Dihydrolipoamide acetyltransferase component of pyruvate dehydrogenase complex (Pdhx) in Rattus norvegicus

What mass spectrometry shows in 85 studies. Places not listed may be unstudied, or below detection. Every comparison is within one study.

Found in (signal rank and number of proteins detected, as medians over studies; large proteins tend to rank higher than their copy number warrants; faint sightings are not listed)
  left ventricle  #300 of 5400 (1 study)
  spermatocytes  #280 of 4300 (1 study)
  heart  #260 of 3200 (10 studies, middle half 240 to 280)
  spermatids  #350 of 4200 (1 study)
  right ventricle  #390 of 5300 (1 study)
  heart left ventricle  #330 of 3300 (5 studies, 260 to 380)
  kidney tubules  #460 of 5900 (1 study)
  atrial cardiomyocytes  #440 of 4400 (1 study)
  left atrium  #520 of 5600 (1 study)
  right atrium  #530 of 5700 (1 study)
  cerebellar white matter  #520 of 4900 (1 study)
  cerebellum molecular layer  #560 of 5100 (1 study)
  glomerulus  #620 of 6200 (1 study)
  medial prefrontal cortex  #560 of 4500 (1 study)
  NR8383 cells  #680 of 6000 (1 study)
  hippocampus  #590 of 4200 (10 studies, middle half 550 to 870)
  nucleus accumbens  #730 of 5900 (2 studies, 720 to 730)
  neocortex  #640 of 3300 (1 study)
  tibialis anterior muscle  #280 of 640 (1 study)
  medial amygdala  #760 of 4500 (1 study)
  cardiomyocytes  #800 of 4200 (2 studies, 500 to 1100)
  brain  #710 of 3300 (5 studies, 540 to 1300)
  Sertoli cells  #820 of 4400 (1 study)
  plantaris muscle  #430 of 1100 (1 study)
  bone marrow mesenchymal stromal cells  #1100 of 7300 (1 study)
  kidney  #1000 of 6200 (4 studies, 640 to 2000)
  frontal cortex  #1000 of 5800 (2 studies, 780 to 1200)
  submandibular gland  #910 of 4700 (1 study)
  oligodendrocyte precursor cells  #850 of 3400 (1 study)
  spinal cord  #1300 of 6700 (2 studies, 1100 to 1500)
  spinal dorsal horn  #660 of 1700 (1 study)
  skeletal muscle  #960 of 3400 (1 study)
  cerebral cortex  #1100 of 3900 (1 study)
  cortical neurons  #1100 of 3300 (2 studies, 980 to 1200)
  visual cortex  #850 of 1900 (1 study)
  testis  #1400 of 4400 (2 studies, 1200 to 1600)
  trigeminal ganglion  #1500 of 4800 (1 study)
  prostate  #1400 of 3900 (1 study)
  INS-1E cells  #1800 of 6300 (2 studies, 1200 to 2400)
  cultured neuronal cells  #1900 of 6300 (1 study)
  INS-1 cells  #1700 of 5000 (1 study)
  liver  #1500 of 3600 (8 studies, middle half 1300 to 1600)
  primitive heart tube  #2200 of 7100 (1 study)
  cochlea  #1300 of 2000 (1 study)
  primary hepatocytes  #1300 of 2200 (1 study)
  lung  #2800 of 7600 (2 studies, 2200 to 3400)
  thymus  #2000 of 3800 (1 study)
  cardiac fibroblasts  #1800 of 2800 (1 study)
  neurointermediate lobe of pituitary  #2900 of 7400 (2 studies, 2400 to 3400)
  RCS cells  #2100 of 3400 (1 study)
  PC12 cells  #2200 of 3600 (1 study)
  heart primordium  #3400 of 7200 (1 study)

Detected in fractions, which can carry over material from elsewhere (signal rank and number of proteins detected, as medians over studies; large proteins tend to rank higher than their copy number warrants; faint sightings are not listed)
  right ventricle, mitochondria  #270 of 2500 (1 study)
  heart, mitochondria  #190 of 790 (1 study)
  hippocampus, synaptosomes  #330 of 2100 (1 study)
  frontal cortex, synaptosomes  #800 of 6700 (1 study)
  INS-1E cells, membranes  #1000 of 9300 (1 study)
  striatum, membranes  #510 of 2400 (1 study)
  hippocampus, synaptoneurosomes  #720 of 3800 (1 study)
  liver, microsomes  #980 of 5400 (1 study)

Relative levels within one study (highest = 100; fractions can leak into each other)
  left ventricle 100, right ventricle 80, left atrium 42, right atrium 40
  skeletal muscle 100, kidney 81, testis 52, lung 15
  fractions of INS-1E cells: membranes 100, whole 33, nucleus 14, cytoplasm 3

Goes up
  angiotumoroid (tumor cells plus microvascular fragments) vs tumor cell spheroid [angiotumoroids of primary rat breast tumor cells co-cultured with adipose-derived microvascular fragments in low-attachment culture vs spheroids of primary rat breast tumor cells grown in low-attachment culture]: 1.5× (n=4)
  angiotumoroid (tumor cells plus microvascular fragments) vs microvascular fragment spheroid [angiotumoroids of primary rat breast tumor cells co-cultured with adipose-derived microvascular fragments in low-attachment culture vs spheroids of rat adipose-derived microvascular fragments grown in low-attachment culture]: 1.6× (n=4)
  3 days of differentiation vs undifferentiated myoblasts [membrane-enriched fraction of rat L6 myoblast cell line differentiated into myotubes]: 1.4× (n=3)
  7-day myotubes vs undifferentiated myoblasts [membrane-enriched fraction of rat L6 myoblast cell line differentiated into myotubes]: 1.7× (n=3)

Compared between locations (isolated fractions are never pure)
  brain vs liver [Rattus norvegicus]: 2.2× higher (n=3)
  cardiac fibroblasts vs cardiomyocytes [Rattus norvegicus]: 2.9× lower (n=3)
  defect callus with scaffold vs contralateral bone, diabetic rats, 21 days [femoral bone tissue of rats]: 1.5× higher (n=4)
  cytoplasm vs total lysate [Rattus norvegicus INS-1E cells]: 15× lower (n=3)
  membrane fraction vs total lysate [Rattus norvegicus INS-1E cells]: 2.5× higher (n=3)
  nucleus vs total lysate [Rattus norvegicus INS-1E cells]: 2.4× lower (n=3)
  kidney vs liver [Rattus norvegicus]: 1.9× higher (n=3)
  tubules vs glomeruli, after ex vivo perifusion [Rattus norvegicus]: 1.9× higher (n=3)
  left atrium vs left ventricle [heart tissue of rats]: 2.4× lower (n=3)
  lung vs kidney [Rattus norvegicus]: 5.6× lower (n=4)
  right atrium vs right ventricle [heart tissue of rats]: 1.9× lower (n=3)
  testis vs kidney [Rattus norvegicus]: 1.5× lower (n=4)